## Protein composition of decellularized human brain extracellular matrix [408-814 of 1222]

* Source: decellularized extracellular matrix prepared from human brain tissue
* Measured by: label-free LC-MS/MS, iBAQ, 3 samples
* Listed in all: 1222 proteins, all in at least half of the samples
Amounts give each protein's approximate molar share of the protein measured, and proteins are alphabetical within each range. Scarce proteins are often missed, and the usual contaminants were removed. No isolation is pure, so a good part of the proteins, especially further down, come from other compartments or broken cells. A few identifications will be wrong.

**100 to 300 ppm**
ABAT (4-aminobutyrate aminotransferase, mitochondrial); ACAT1 (Acetyl-CoA acetyltransferase, mitochondrial); ACTR3B/ACTR3C (Actin-related protein 3B); ADD1 (Alpha-adducin); AGK (Acylglycerol kinase, mitochondrial); AHCYL1 (S-adenosylhomocysteine hydrolase-like protein 1); AK1 (Adenylate kinase isoenzyme 1); AK4 (Adenylate kinase 4, mitochondrial); AKR1C1/AKR1C2 (Aldo-keto reductase family 1 member C1); ALDH5A1 (Succinate-semialdehyde dehydrogenase, mitochondrial); AMPH (Amphiphysin); ANP32E (Acidic leucine-rich nuclear phosphoprotein 32 family member E); ANXA1 (Annexin A1); ANXA5 (Annexin A5); APEX1 (DNA repair nuclease/redox regulator APEX1); APOE (Apolipoprotein E); APP (Amyloid-beta precursor protein); ARPC5L (Actin-related protein 2/3 complex subunit 5-like protein); ATP5F1C (ATP synthase F(1) complex subunit gamma, mitochondrial); ATP6V1D (V-type proton ATPase subunit D); ATP6V1H (V-type proton ATPase subunit H); AUH (Methylglutaconyl-CoA hydratase, mitochondrial); BAIAP2 (BAR/IMD domain-containing adapter protein 2); BDH1 (D-beta-hydroxybutyrate dehydrogenase, mitochondrial); BIN1 (Myc box-dependent-interacting protein 1); C1QBP (Complement component 1 Q subcomponent-binding protein, mitochondrial); CADM2 (Cell adhesion molecule 2); CADM3 (Cell adhesion molecule 3); CANX (Calnexin); CAP1 (Adenylyl cyclase-associated protein 1).
CAP2 (Adenylyl cyclase-associated protein 2); CAPZA2 (F-actin-capping protein subunit alpha-2); CCT7 (T-complex protein 1 subunit eta); CDK5 (Cyclin-dependent kinase 5); CISD2 (CDGSH iron-sulfur domain-containing protein 2); CNTNAP1 (Contactin-associated protein 1); COL4A1 (Collagen alpha-1(IV) chain); CPEB4 (Cytoplasmic polyadenylation element-binding protein 4); CPNE6 (Copine-6); CRYZ (Quinone oxidoreductase); CTBP1 (C-terminal-binding protein 1); CYB5R1 (NADH-cytochrome b5 reductase 1); CYRIB (CYFIP-related Rac1 interactor B); DDAH1 (N(G),N(G)-dimethylarginine dimethylaminohydrolase 1); DHRS7 (Dehydrogenase/reductase SDR family member 7); DIRAS2 (GTP-binding protein Di-Ras2); DLST (Dihydrolipoyllysine-residue succinyltransferase component of 2-oxoglutarate dehydrogenase complex, mitochondrial); DNAJA2 (DnaJ homolog subfamily A member 2); DPYSL3 (Dihydropyrimidinase-related protein 3); DPYSL4 (Dihydropyrimidinase-related protein 4); DYNC1I1 (Cytoplasmic dynein 1 intermediate chain 1); DYNC1LI2 (Cytoplasmic dynein 1 light intermediate chain 2); DYNLL1 (Dynein light chain 1, cytoplasmic); EHD3 (EH domain-containing protein 3); EIF5A/EIF5AL1/EIF5A2 (Eukaryotic translation initiation factor 5A-1); ENPP6 (Glycerophosphocholine cholinephosphodiesterase ENPP6); EPB41L2 (Band 4.1-like protein 2); ETFA (Electron transfer flavoprotein subunit alpha, mitochondrial); ETFB (Electron transfer flavoprotein subunit beta); FAM162A (Protein FAM162A).
FARSB (Phenylalanine--tRNA ligase beta subunit); FBN1 (Fibrillin-1); FH (Fumarate hydratase, mitochondrial); FLOT1 (Flotillin-1); FN1 (Fibronectin); GAS7 (Growth arrest-specific protein 7); GATD3 (Glutamine amidotransferase-like class 1 domain-containing protein 3, mitochondrial); GDI2 (Rab GDP dissociation inhibitor beta); GGT5 (Glutathione hydrolase 5 proenzyme); GNAS (Guanine nucleotide-binding protein G(s) subunit alpha isoforms short); GNB4 (Guanine nucleotide-binding protein subunit beta-4); GNB5 (G protein subunit beta 5); GPD2 (Glycerol-3-phosphate dehydrogenase, mitochondrial); GPX4 (Phospholipid hydroperoxide glutathione peroxidase GPX4); GRHPR (Glyoxylate reductase/hydroxypyruvate reductase); H1-2 (Histone H1.2); HACD3 (Very-long-chain (3R)-3-hydroxyacyl-CoA dehydratase 3); HADH (Hydroxyacyl-coenzyme A dehydrogenase, mitochondrial); HDGFL3 (Hepatoma-derived growth factor-related protein 3); HINT1 (Adenosine 5'-monophosphoramidase HINT1); HNRNPA2B1 (Heterogeneous nuclear ribonucleoproteins A2/B1); HNRNPC/HNRNPCL3/HNRNPCL2/… (Heterogeneous nuclear ribonucleoproteins C1/C2); HNRNPD (Heterogeneous nuclear ribonucleoprotein D0); HNRNPR (Heterogeneous nuclear ribonucleoprotein R); HOMER1 (Homer protein homolog 1); HP1BP3 (Heterochromatin protein 1-binding protein 3); HSD17B12 (Very-long-chain 3-oxoacyl-CoA reductase); HSPA1A/HSPA1B (Heat shock 70 kDa protein 1A); HSPA9 (Stress-70 protein, mitochondrial); ICAM5 (Intercellular adhesion molecule 5).
IDH3B (Isocitrate dehydrogenase [NAD] subunit beta, mitochondrial); ITGB1 (Integrin beta-1); LANCL2 (LanC-like protein 2); LDHB (L-lactate dehydrogenase B chain); LPP (Lipoma-preferred partner); LSAMP (Limbic system-associated membrane protein); LUM (Lumican); MAG (Myelin-associated glycoprotein); MAP1A (Microtubule-associated protein 1A); MAP1LC3B/MAP1LC3B2 (Microtubule-associated protein 1 light chain 3 beta); ME3 (NADP-dependent malic enzyme, mitochondrial); MTX2 (Metaxin-2); MYO1C (Unconventional myosin-Ic); NCAN (Neurocan core protein); NDUFA6 (NADH dehydrogenase [ubiquinone] 1 alpha subcomplex subunit 6); NDUFS7 (NADH dehydrogenase [ubiquinone] iron-sulfur protein 7, mitochondrial); NEGR1 (Neuronal growth regulator 1); NIPSNAP2 (Protein NipSnap homolog 2); OPCML (Opioid-binding protein/cell adhesion molecule); OTUB1 (Ubiquitin thioesterase OTUB1); PARK7 (Parkinson disease protein 7); PC (Pyruvate carboxylase, mitochondrial); PCBP2/PCBP3 (Poly(rC)-binding protein 2); PDIA3 (Protein disulfide-isomerase A3); PDXK (Pyridoxal kinase); PFKL (ATP-dependent 6-phosphofructokinase, liver type); PFKP (ATP-dependent 6-phosphofructokinase, platelet type); PFN2 (Profilin-2); PPIB (Peptidyl-prolyl cis-trans isomerase B); PRKCB (Protein kinase C beta type).
RAB14 (Ras-related protein Rab-14); RAB2A (Ras-related protein Rab-2A); RHOA/RHOC (Transforming protein RhoA); RNH1 (Ribonuclease inhibitor); RPL18 (Large ribosomal subunit protein eL18); RPL22 (Large ribosomal subunit protein eL22); RPL27A (Large ribosomal subunit protein uL15); RPL4 (Large ribosomal subunit protein uL4); RPN2 (Dolichyl-diphosphooligosaccharide--protein glycosyltransferase subunit 2); RPS13 (Small ribosomal subunit protein uS15); RPS3A (Small ribosomal subunit protein eS1); RPS7 (Small ribosomal subunit protein eS7); RTN4 (Reticulon-4); SAMM50 (Sorting and assembly machinery component 50 homolog); SCCPDH (Saccharopine dehydrogenase-like oxidoreductase); SDCBP (Syntenin-1); SEPTIN3 (Neuronal-specific septin-3); SEPTIN4 (Septin-4); SFPQ (Splicing factor, proline- and glutamine-rich); SKP1 (S-phase kinase-associated protein 1); SLC12A5 (Solute carrier family 12 member 5); SLC17A7 (Vesicular glutamate transporter 1); SLC25A11 (Mitochondrial 2-oxoglutarate/malate carrier protein); SLC2A3/SLC2A14 (Solute carrier family 2, facilitated glucose transporter member 3); SNCG (Gamma-synuclein); SNTA1 (Alpha-1-syntrophin); SORD (Sorbitol dehydrogenase); SRP9 (Signal recognition particle 9 kDa protein); STK32C (Serine/threonine-protein kinase 32C); STX12 (Syntaxin-12).
STX7 (Syntaxin-7); SUCLG1 (Succinate--CoA ligase [ADP/GDP-forming] subunit alpha, mitochondrial); TARDBP (TAR DNA-binding protein 43); TCP1 (T-complex protein 1 subunit alpha); TOMM70 (Mitochondrial import receptor subunit TOM70); TPD52 (Tumor protein D52); TPM2 (Tropomyosin 2); TRIM2 (Tripartite motif-containing protein 2); UBA1 (Ubiquitin-like modifier-activating enzyme 1); UBE2N/UBE2NL (Ubiquitin-conjugating enzyme E2 N); UQCRQ (Cytochrome b-c1 complex subunit 8); USP5 (Ubiquitin carboxyl-terminal hydrolase 5); VAPB (Vesicle-associated membrane protein-associated protein B/C); VDAC1 (Non-selective voltage-gated ion channel VDAC1); VSNL1 (Visinin-like protein 1); YWHAQ (14-3-3 protein theta).

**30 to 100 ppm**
AAK1 (AP2-associated protein kinase 1); ACAA1 (3-ketoacyl-CoA thiolase, peroxisomal); ACOT9 (Acyl-coenzyme A thioesterase 9, mitochondrial); ACSL3 (Fatty acid CoA ligase Acsl3); ACTN2 (Alpha-actinin-2); ACTN4 (Alpha-actinin-4); ACTR1A (Alpha-centractin); ACTR2 (Actin-related protein 2); ADAP1 (Arf-GAP with dual PH domain-containing protein 1); AGAP3 (Arf-GAP with GTPase, ANK repeat and PH domain-containing protein 3); AK3 (GTP:AMP phosphotransferase AK3, mitochondrial); AKR1A1 (Aldo-keto reductase family 1 member A1); AKR1B1 (Aldo-keto reductase family 1 member B1).
ALDH2 (Aldehyde dehydrogenase, mitochondrial); ALDH4A1 (Delta-1-pyrroline-5-carboxylate dehydrogenase, mitochondrial); ANKS1B (Ankyrin repeat and sterile alpha motif domain-containing protein 1B); AP2M1 (AP-2 complex subunit mu); AP2S1 (AP-2 complex subunit sigma); APOO (MICOS complex subunit MIC26); APRT (Adenine phosphoribosyltransferase); ARHGAP1 (Rho GTPase-activating protein 1); ARHGEF2 (Rho guanine nucleotide exchange factor 2); ARHGEF7 (Rho guanine nucleotide exchange factor 7); ARL3 (ADP-ribosylation factor-like protein 3); ATL1 (Atlastin-1); ATP6V1C1 (V-type proton ATPase subunit C 1).
ATP8A1 (Phospholipid-transporting ATPase IA); BCAN (Brevican core protein); CACNA2D1 (Voltage-dependent calcium channel subunit alpha-2/delta-1); CAMK1D (Calcium/calmodulin-dependent protein kinase type 1D); CAMK4 (Calcium/calmodulin-dependent protein kinase type IV); CAND1 (Cullin-associated NEDD8-dissociated protein 1); CAPRIN1 (Caprin-1); CCT2 (T-complex protein 1 subunit beta); CCT3 (T-complex protein 1 subunit gamma); CCT4 (T-complex protein 1 subunit delta); CCT5 (T-complex protein 1 subunit epsilon); CCT6A (T-complex protein 1 subunit zeta); CD200 (OX-2 membrane glycoprotein).
CHD9/CHD8/CHD7 (Chromodomain-helicase-DNA-binding protein 9); CHMP4B (Charged multivesicular body protein 4b); CKAP4 (Cytoskeleton-associated protein 4); CLSTN1 (Calsyntenin-1); CMAS (N-acylneuraminate cytidylyltransferase); CNDP2 (Cytosolic non-specific dipeptidase); COASY (Bifunctional coenzyme A synthase); COMT (Catechol O-methyltransferase); COPE (Coatomer subunit epsilon); CORO1A (Coronin-1A); CRAT (Carnitine O-acetyltransferase); CTSD (Cathepsin D); CYFIP2 (Cytoplasmic FMR1-interacting protein 2).
CYRIA (CYFIP-related Rac1 interactor A); DBNL (Drebrin-like protein); DCLK2 (Serine/threonine-protein kinase DCLK2); DCTN1 (Dynactin subunit 1); DCTN2 (Dynactin subunit 2); DDX1 (ATP-dependent RNA helicase DDX1); DDX17 (Probable ATP-dependent RNA helicase DDX17); DGKB (Diacylglycerol kinase beta); DHX9 (ATP-dependent RNA helicase A); DIRAS1 (GTP-binding protein Di-Ras1); DNAJA1 (DnaJ homolog subfamily A member 1); DNAJB4 (DnaJ homolog subfamily B member 4); DNM1L (Dynamin-1-like protein).
DNM2 (Dynamin-2); DUSP3 (Dual specificity protein phosphatase 3); DYNC1I2 (Cytoplasmic dynein 1 intermediate chain 2); DYNC1LI1 (Cytoplasmic dynein 1 light intermediate chain 1); EEF1D (Elongation factor 1-delta); EEF2 (Elongation factor 2); EFEMP1 (EGF-containing fibulin-like extracellular matrix protein 1); EHD1 (EH domain-containing protein 1); EIF1/EIF1B (Eukaryotic translation initiation factor 1); EIF2S1 (Eukaryotic translation initiation factor 2 subunit 1); EIF2S3/EIF2S3B (Eukaryotic translation initiation factor 2 subunit 3); ELOB (Elongin-B); ERC2 (ERC protein 2).
ESD (S-formylglutathione hydrolase); EZR (Ezrin); FABP5 (Fatty acid-binding protein 5); FASN (Fatty acid synthase); GIT1 (ARF GTPase-activating protein GIT1); GLIPR2 (Golgi-associated plant pathogenesis-related protein 1); GLS (Glutaminase kidney isoform, mitochondrial); GLTP (Glycolipid transfer protein); GNA11 (Guanine nucleotide-binding protein subunit alpha-11); GNA13 (Guanine nucleotide-binding protein subunit alpha-13); GPX1 (Glutathione peroxidase 1); GRIA2 (Glutamate receptor 2); GRIPAP1 (GRIP1-associated protein 1).
GSK3A (Glycogen synthase kinase-3 alpha); GSK3B (Glycogen synthase kinase-3 beta); GUK1 (Guanylate kinase); HINT2 (Adenosine 5'-monophosphoramidase HINT2); HLA-B (HLA class I histocompatibility antigen, B alpha chain); HNRNPA1/HNRNPA1L2/HNRNPA1L3 (Heterogeneous nuclear ribonucleoprotein A1); HNRNPF (Heterogeneous nuclear ribonucleoprotein F); HSD17B11 (Estradiol 17-beta-dehydrogenase 11); HSD17B4 (Peroxisomal multifunctional enzyme type 2); HSDL2 (Hydroxysteroid dehydrogenase-like protein 2); HSP90B1 (Endoplasmin); HSPA2 (Heat shock-related 70 kDa protein 2); HSPA5 (Endoplasmic reticulum chaperone BiP).
HSPE1 (10 kDa heat shock protein, mitochondrial); IMPDH2 (Inosine-5'-monophosphate dehydrogenase 2); ISOC2 (Isochorismatase domain-containing protein 2); ITIH5 (Inter-alpha-trypsin inhibitor heavy chain H5); KBTBD11 (Kelch repeat and BTB domain-containing protein 11); KIF2A (Kinesin-like protein KIF2A); KIF5C (Kinesin heavy chain isoform 5C); L1CAM (Neural cell adhesion molecule L1); LAMB1 (Laminin subunit beta-1); LGI1 (Leucine-rich glioma-inactivated protein 1); LGI3 (Leucine-rich repeat LGI family member 3); LMNB2 (Lamin-B2); LONP1 (Lon protease homolog, mitochondrial).
LRPPRC (Leucine-rich PPR motif-containing protein, mitochondrial); LRRC47 (Leucine-rich repeat-containing protein 47); LRRC59 (Leucine-rich repeat-containing protein 59); MAP1S (Microtubule-associated protein 1S); MAP2 (Microtubule-associated protein 2); MAP2K1 (Dual specificity mitogen-activated protein kinase kinase 1); MATR3 (Matrin-3); MCU (Calcium uniporter protein, mitochondrial); MECP2 (Methyl-CpG-binding protein 2); MOBP (Myelin-associated oligodendrocyte basic protein); MPP2 (MAGUK p55 subfamily member 2); MSN (Moesin); MT-ND5 (NADH-ubiquinone oxidoreductase chain 5).
MTCH2 (Mitochondrial carrier homolog 2); MVP (Major vault protein); MYO18A (Unconventional myosin-XVIIIa); MYO5A (Unconventional myosin-Va); NAGK (N-acetyl-D-glucosamine kinase); NAPG (Gamma-soluble NSF attachment protein); NCDN (Neurochondrin); NCEH1 (Neutral cholesterol ester hydrolase 1); NCKAP1 (Nck-associated protein 1); NCL (Nucleolin); NDRG1 (Protein NDRG1); NDUFB6 (NADH dehydrogenase [ubiquinone] 1 beta subcomplex subunit 6); NDUFB8 (NADH dehydrogenase [ubiquinone] 1 beta subcomplex subunit 8, mitochondrial).
NDUFS5 (NADH dehydrogenase [ubiquinone] iron-sulfur protein 5); NDUFS8 (NADH dehydrogenase [ubiquinone] iron-sulfur protein 8, mitochondrial); NTM (Neurotrimin); NUDT16L1 (Tudor-interacting repair regulator protein); OAT (Ornithine aminotransferase, mitochondrial); OCIAD1 (OCIA domain-containing protein 1); OGDHL (2-oxoglutarate dehydrogenase-like, mitochondrial); OLA1 (Obg-like ATPase 1); PAK1 (Serine/threonine-protein kinase PAK 1); PALM (Paralemmin-1); PARP1 (Poly [ADP-ribose] polymerase 1); PDE2A (cGMP-dependent 3',5'-cyclic phosphodiesterase); PDHX (Pyruvate dehydrogenase protein X component, mitochondrial).
PGM2L1 (Glucose 1,6-bisphosphate synthase); PGRMC1 (Membrane-associated progesterone receptor component 1); PHF24 (PHD finger protein 24); PIP4K2A (Phosphatidylinositol 5-phosphate 4-kinase type-2 alpha); PIP5K1C (Phosphatidylinositol 4-phosphate 5-kinase type-1 gamma); PLCB1 (1-phosphatidylinositol 4,5-bisphosphate phosphodiesterase beta-1); PLG (Plasminogen); PPP3CA (Protein phosphatase 3 catalytic subunit alpha); PRKACB/PRKACA (cAMP-dependent protein kinase catalytic subunit beta); PRKAR1A (cAMP-dependent protein kinase type I-alpha regulatory subunit); PRKCA (Protein kinase C alpha type); PRKCE (Protein kinase C epsilon type); PRKRA (Interferon-inducible double-stranded RNA-dependent protein kinase activator A).
PSMA5 (Proteasome subunit alpha type-5); PSMC4 (26S proteasome regulatory subunit 6B); PSMC5 (26S proteasome regulatory subunit 8); PTGES2 (Prostaglandin E synthase 2); PTPA (Serine/threonine-protein phosphatase 2A activator); PTPRZ1 (Receptor-type tyrosine-protein phosphatase zeta); PURB (Transcriptional regulator protein Pur-beta); PYGB (Glycogen phosphorylase, brain form); RAB11B/RAB11A (Ras-related protein Rab-11B); RAB1A/RAB1B/RAB1C (Ras-related protein Rab-1A); RAB3C (Ras-related protein Rab-3C); RACK1 (Small ribosomal subunit protein RACK1); RALA (Ras-related protein Ral-A).
RAP1A (Ras-related protein Rap-1A); RAP1GDS1 (Rap1 GTPase-GDP dissociation stimulator 1); RAP2B (Ras-related protein Rap-2b); RCN2 (Reticulocalbin-2); RHEB (GTP-binding protein Rheb); RHOB (Rho-related GTP-binding protein RhoB); RPL10A (Large ribosomal subunit protein uL1); RPL38 (Large ribosomal subunit protein eL38); RPN1 (Dolichyl-diphosphooligosaccharide--protein glycosyltransferase subunit 1); RPS3 (Small ribosomal subunit protein uS3); RPS8 (Small ribosomal subunit protein eS8); RSU1 (Ras suppressor protein 1); RTN1 (Reticulon-1).
RTN3 (Reticulon-3); RTRAF (RNA transcription, translation and transport factor protein); S100A1 (Protein S100-A1); SDHB (Succinate dehydrogenase [ubiquinone] iron-sulfur subunit, mitochondrial); SDR39U1 (Epimerase family protein SDR39U1); SEC14L2/SEC14L3 (SEC14-like protein 2); SEPTIN9 (Septin-9); SERPINH1 (Serpin H1); SET/SETSIP (Protein SET); SH3GLB2 (Endophilin-B2); SLC1A4 (Neutral amino acid transporter A); SLC30A3 (Probable proton-coupled zinc antiporter SLC30A3); SLC4A4 (Electrogenic sodium bicarbonate cotransporter 1).
SLC6A1 (Sodium- and chloride-dependent GABA transporter 1); SLC8A2 (Sodium/calcium exchanger 2); SNRPD1 (Small nuclear ribonucleoprotein Sm D1); SNX3 (Sorting nexin-3); SPARCL1 (SPARC-like protein 1); SPTBN2 (Spectrin beta chain, non-erythrocytic 2); SSR4 (Translocon-associated protein subunit delta); ST13/ST13P4/ST13P5 (Hsc70-interacting protein); STAT1 (Signal transducer and activator of transcription 1-alpha/beta); STAT3 (Signal transducer and activator of transcription 3); STK39 (STE20/SPS1-related proline-alanine-rich protein kinase); STMN1/STMN2 (Stathmin); STOML2 (Stomatin-like protein 2, mitochondrial).
SV2A (Synaptic vesicle glycoprotein 2A); SYNCRIP (Heterogeneous nuclear ribonucleoprotein Q); SYNGAP1 (Ras/Rap GTPase-activating protein SynGAP); TIMM44 (Mitochondrial import inner membrane translocase subunit TIM44); TLN1 (Talin-1); TMED9/TMED4 (Transmembrane emp24 domain-containing protein 9); TMOD2 (Tropomodulin-2); TRIM28 (Transcription intermediary factor 1-beta); TRIM3 (Tripartite motif-containing protein 3); TTYH1 (Protein tweety homolog 1); TUBA8 (Tubulin alpha-8 chain); TXNL1 (Thioredoxin-like protein 1); UBA5 (Ubiquitin-like modifier-activating enzyme 5).
UBE2V1 (Ubiquitin-conjugating enzyme E2 variant 1); UGP2 (UTP--glucose-1-phosphate uridylyltransferase); WASF1 (Actin-binding protein WASF1); WDR1 (WD repeat-containing protein 1); WDR37 (WD repeat-containing protein 37); XRCC5 (X-ray repair cross-complementing protein 5); XRCC6 (X-ray repair cross-complementing protein 6).